**PF3D7_0307300 Microtubule-associated protein RP/EB family, putative, Plasmodium falciparum**

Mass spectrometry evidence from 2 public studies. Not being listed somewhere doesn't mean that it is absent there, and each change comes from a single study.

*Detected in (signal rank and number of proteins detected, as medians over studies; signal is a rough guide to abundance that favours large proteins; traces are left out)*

• cultured cells; #1500 of 4100 (1 study)
• gametocytes; #2000 of 4300 (1 study)

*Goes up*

• GID1 knockout vs wild type — Plasmodium falciparum parasites in cultured human red blood cells, whole cell lysate — 1.7-fold (n=5)

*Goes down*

• GD1 knockout vs wild type, day 3 — Plasmodium falciparum gametocytes in cultured human red blood cells — 2.2-fold (n=5)
• GD1 knockout vs wild type, day 5 — Plasmodium falciparum gametocytes in cultured human red blood cells — 3.1-fold (n=5)
• DPL deletion vs wild type, day 6 — Plasmodium falciparum IGP2 gametocytes in cultured human red blood cells — 2.1-fold (n=4)
• DPL deletion vs wild type, day 9 — Plasmodium falciparum IGP2 gametocytes in cultured human red blood cells — 2.8-fold (n=4)
• DPL deletion vs wild type, day 12 — Plasmodium falciparum IGP2 gametocytes in cultured human red blood cells — 3.5-fold (n=4)

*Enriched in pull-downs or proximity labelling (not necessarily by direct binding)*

• SPM3-BirA*-GFP pull-down vs parental control pull-down — streptavidin pull-downs from Plasmodium falciparum 3D7-iGP stage III gametocytes grown in human erythrocytes — 3.8-fold (n=3)